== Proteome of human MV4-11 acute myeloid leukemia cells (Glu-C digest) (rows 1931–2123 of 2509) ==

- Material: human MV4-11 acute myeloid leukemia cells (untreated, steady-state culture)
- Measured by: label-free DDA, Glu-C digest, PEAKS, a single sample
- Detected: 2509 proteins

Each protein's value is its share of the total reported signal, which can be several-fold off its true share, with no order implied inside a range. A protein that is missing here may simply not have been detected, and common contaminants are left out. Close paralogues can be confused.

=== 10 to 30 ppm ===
- AATF Protein AATF
- ABCF3 ATP-binding cassette sub-family F member 3
- ACTR5 Actin-related protein 5
- AGK Acylglycerol kinase, mitochondrial
- AKR1A1 Aldo-keto reductase family 1 member A1
- AKT1 RAC-alpha serine/threonine-protein kinase
- ALDH5A1 Succinate-semialdehyde dehydrogenase, mitochondrial
- ALDH6A1 Methylmalonate-semialdehyde/malonate-semialdehyde dehydrogenase [acylating], mitochondrial
- ANO6 Anoctamin-6
- ANXA1 Annexin A1
- ANXA7 Annexin A7
- ARAF Serine/threonine-protein kinase A-Raf
- ASL Argininosuccinate lyase
- ATAD3B ATPase family AAA domain-containing protein 3B
- ATG2A Autophagy-related protein 2 homolog A
- ATP5F1E ATP synthase F(1) complex subunit epsilon, mitochondrial
- ATXN2L Ataxin-2-like protein
- BAZ2B Bromodomain adjacent to zinc finger domain protein 2B
- BDH2 Dehydrogenase/reductase SDR family member 6
- BLMH Bleomycin hydrolase
- BMS1 Ribosome biogenesis protein BMS1 homolog
- BTK Tyrosine-protein kinase BTK
- BUB1 Mitotic checkpoint serine/threonine-protein kinase BUB1
- C1orf174 UPF0688 protein C1orf174
- C3orf38 Uncharacterized protein C3orf38
- CCDC86 Coiled-coil domain-containing protein 86
- CCDC88A Girdin
- CCPG1 Cell cycle progression protein 1
- CDC16 Cell division cycle protein 16 homolog
- CEBPG CCAAT/enhancer-binding protein gamma
- CENPF Centromere protein F
- CHMP7 Charged multivesicular body protein 7
- COMMD8 COMM domain-containing protein 8
- COPS2 COP9 signalosome complex subunit 2
- COX11 Cytochrome c oxidase assembly protein COX11, mitochondrial
- CSTF2 Cleavage stimulation factor subunit 2
- CUL2 Cullin-2
- CUTC Copper homeostasis protein cutC homolog
- CWC27 Spliceosome-associated protein CWC27 homolog
- DARS2 Aspartate--tRNA ligase, mitochondrial
- DBNL Drebrin-like protein
- DEF6 Differentially expressed in FDCP 6 homolog
- DENND4A C-myc promoter-binding protein
- DHX38 Pre-mRNA-splicing factor ATP-dependent RNA helicase PRP16
- DIMT1 Dimethyladenosine transferase
- DUS1L tRNA-dihydrouridine(16/17) synthase [NAD(P)(+)]-like
- DUSP12 Dual specificity protein phosphatase 12
- EDC3 Enhancer of mRNA-decapping protein 3
- EEF2K Eukaryotic elongation factor 2 kinase
- EEFSEC Selenocysteine-specific elongation factor
- EIF2B4 Translation initiation factor eIF2B subunit delta
- EIF2B5 Translation initiation factor eIF2B subunit epsilon
- EIF4G2 Eukaryotic translation initiation factor 4 gamma 2
- EMC1 ER membrane protein complex subunit 1
- ERO1A ERO1-like protein alpha
- EXOC8 Exocyst complex component 8
- EXOSC4 Exosome complex component RRP41
- FOXK1 Forkhead box protein K1
- GABPA GA-binding protein alpha chain
- GAK Cyclin-G-associated kinase
- GALNS N-acetylgalactosamine-6-sulfatase
- GBF1 Golgi-specific brefeldin A-resistance guanine nucleotide exchange factor 1
- GCLM Glutamate--cysteine ligase regulatory subunit
- GEMIN8 Gem-associated protein 8
- GFUS GDP-L-fucose synthase
- GLUL Glutamine synthetase
- GMDS GDP-mannose 4,6 dehydratase
- GNPTG N-acetylglucosamine-1-phosphotransferase subunit gamma
- GNS N-acetylglucosamine-6-sulfatase
- GTF2I General transcription factor II-I
- HDAC10 Polyamine deacetylase HDAC10
- HDAC2 Histone deacetylase 2
- HEBP1 Heme-binding protein 1
- HGH1 Protein HGH1 homolog
- IFI16 Gamma-interferon-inducible protein 16
- INTS1 Integrator complex subunit 1
- IPO4 Importin-4
- IRF8 Interferon regulatory factor 8
- ITPK1 Inositol-tetrakisphosphate 1-kinase
- KLF13 Krueppel-like factor 13
- LAMP5 Lysosome-associated membrane glycoprotein 5
- LEMD2 LEM domain-containing protein 2
- LHPP Phospholysine phosphohistidine inorganic pyrophosphate phosphatase
- LIG3 DNA ligase 3
- LILRB1 Leukocyte immunoglobulin-like receptor subfamily B member 1
- LPP Lipoma-preferred partner
- LRRFIP1 Leucine-rich repeat flightless-interacting protein 1
- MADD MAP kinase-activating death domain protein
- MAK16 Protein MAK16 homolog
- MED21 Mediator of RNA polymerase II transcription subunit 21
- MICALL1 MICAL-like protein 1
- MKI67 Proliferation marker protein Ki-67
- MLH1 DNA mismatch repair protein Mlh1
- MRM1 rRNA methyltransferase 1, mitochondrial
- MRM3 rRNA methyltransferase 3, mitochondrial
- MRPL13 Large ribosomal subunit protein uL13m
- MRPL20 Large ribosomal subunit protein bL20m
- MRPL52 Large ribosomal subunit protein mL52
- MSH3 DNA mismatch repair protein Msh3
- MTIF2 Translation initiation factor IF-2, mitochondrial
- NAA50 N-alpha-acetyltransferase 50
- NAB2 NGFI-A-binding protein 2
- NCAPH Condensin complex subunit 2
- NCSTN Nicastrin
- NDUFA7 NADH dehydrogenase [ubiquinone] 1 alpha subcomplex subunit 7
- NELFCD Negative elongation factor C/D
- NELFE Negative elongation factor E
- NEMF Ribosome quality control complex subunit NEMF
- NFKB1 Nuclear factor NF-kappa-B p105 subunit
- NOB1 RNA-binding protein NOB1
- NOL10 Nucleolar protein 10
- NOL11 Nucleolar protein 11
- NT5C3A Cytosolic 5'-nucleotidase 3A
- NUDT2 Bis(5'-nucleosyl)-tetraphosphatase [asymmetrical]
- NUDT21 Cleavage and polyadenylation specificity factor subunit 5
- NUP88 Nuclear pore complex protein Nup88
- NXF1 Nuclear RNA export factor 1
- OPA1 Dynamin-like GTPase OPA1, mitochondrial
- PACC1 Proton-activated chloride channel
- PASK PAS domain-containing serine/threonine-protein kinase
- PDCD2L Programmed cell death protein 2-like
- PDPR Pyruvate dehydrogenase phosphatase regulatory subunit, mitochondrial
- PDRG1 p53 and DNA damage-regulated protein 1
- PEX14 Peroxisomal membrane protein PEX14
- PGP Glycerol-3-phosphate phosphatase
- PHF6 PHD finger protein 6
- PIP5K1C Phosphatidylinositol 4-phosphate 5-kinase type-1 gamma
- PKN3 Serine/threonine-protein kinase N3
- POLR3A DNA-directed RNA polymerase III subunit RPC1
- PPM1A Protein phosphatase 1A
- PRAM1 PML-RARA-regulated adapter molecule 1
- PSMB10 Proteasome subunit beta type-10
- PSMB4 Proteasome subunit beta type-4
- PSMD14 26S proteasome non-ATPase regulatory subunit 14
- PTTG1IP Pituitary tumor-transforming gene 1 protein-interacting protein
- RAB3GAP2 Rab3 GTPase-activating protein non-catalytic subunit
- RAMAC RNA guanine-N7 methyltransferase activating subunit
- RBBP6 E3 ubiquitin-protein ligase RBBP6
- RDH13 Retinol dehydrogenase 13
- RHOT1 Mitochondrial Rho GTPase 1
- RIDA 2-iminobutanoate/2-iminopropanoate deaminase
- RIOK3 Serine/threonine-protein kinase RIO3
- RIPK2 Receptor-interacting serine/threonine-protein kinase 2
- RNF187 E3 ubiquitin-protein ligase RNF187
- RNF5 E3 ubiquitin-protein ligase RNF5
- RPL7L1 Ribosomal protein uL30-like
- RPLP1 Large ribosomal subunit protein P1
- RPS6KA3 Ribosomal protein S6 kinase alpha-3
- RRBP1 Ribosome-binding protein 1
- RTCA RNA 3'-terminal phosphate cyclase
- SAMD9 Sterile alpha motif domain-containing protein 9
- SH3BP5L SH3 domain-binding protein 5-like
- SH3GLB2 Endophilin-B2
- SIGLEC7 Sialic acid-binding Ig-like lectin 7
- SMCHD1 Structural maintenance of chromosomes flexible hinge domain-containing protein 1
- SNTB1 Beta-1-syntrophin
- SNX17 Sorting nexin-17
- SRP54 Signal recognition particle subunit SRP54
- STAT2 Signal transducer and activator of transcription 2
- STX12 Syntaxin-12
- SYF2 Pre-mRNA-splicing factor SYF2
- SYVN1 E3 ubiquitin-protein ligase synoviolin
- TBCA Tubulin-specific chaperone A
- TDP2 Tyrosyl-DNA phosphodiesterase 2
- THBD Thrombomodulin
- TJAP1 Tight junction-associated protein 1
- TMX2 Thioredoxin-related transmembrane protein 2
- TMX3 Protein disulfide-isomerase TMX3
- TNFRSF10A Tumor necrosis factor receptor superfamily member 10A
- TNKS1BP1 182 kDa tankyrase-1-binding protein
- TOMM22 Mitochondrial import receptor subunit TOM22 homolog
- TPP1 Tripeptidyl-peptidase 1
- TRAF3IP3 TRAF3-interacting JNK-activating modulator
- TRMT10A tRNA methyltransferase 10 homolog A
- TSR1 Pre-rRNA-processing protein TSR1 homolog
- TSSC4 U5 small nuclear ribonucleoprotein TSSC4
- UAP1 UDP-N-acetylhexosamine pyrophosphorylase
- UBA3 NEDD8-activating enzyme E1 catalytic subunit
- UBE2R2 Ubiquitin-conjugating enzyme E2 R2
- UMPS Uridine 5'-monophosphate synthase
- URB1 Nucleolar pre-ribosomal-associated protein 1
- USP36 Ubiquitin carboxyl-terminal hydrolase 36
- VPS11 Vacuolar protein sorting-associated protein 11 homolog
- VPS72 Vacuolar protein sorting-associated protein 72 homolog
- WBP4 WW domain-binding protein 4
- XPOT Exportin-T
- YLPM1 YLP motif-containing protein 1
- ZCCHC3 Zinc finger CCHC domain-containing protein 3
- ZNF106 Zinc finger protein 106
- ZNF281 Zinc finger protein 281
- ZNF318 Zinc finger protein 318
- ZNF622 Cytoplasmic 60S subunit biogenesis factor ZNF622
- ZNF706 Zinc finger protein 706